# Gallus gallus PRUNE1 DHHA2 domain-containing protein

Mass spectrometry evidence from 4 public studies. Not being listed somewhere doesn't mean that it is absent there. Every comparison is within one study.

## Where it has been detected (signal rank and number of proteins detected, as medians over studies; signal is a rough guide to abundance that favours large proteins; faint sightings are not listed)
* brain	#2200 of 6300 (1 study)
* liver	#2300 of 5300 (1 study)
* midbrain	#2800 of 5800 (1 study)
* chondrogenic micromass culture	#3200 of 5900 (1 study)